## PA3206, histidine kinase in Pseudomonas aeruginosa

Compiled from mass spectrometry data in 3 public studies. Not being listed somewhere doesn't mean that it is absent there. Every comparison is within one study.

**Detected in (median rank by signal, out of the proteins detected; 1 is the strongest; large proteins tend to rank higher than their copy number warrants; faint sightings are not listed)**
• cultured cells (Pseudomonas aeruginosa with Pseudomonas phage WCHPA-P1) — rank 1800 of 3400 (1 study)
• cultured cells — rank 2600 of 4100 (1 study)

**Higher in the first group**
• oxaborole-resistant mutant 11 vs wild type [Pseudomonas aeruginosa cultured in LB medium to early stationary phase]: 1.7x (n=4)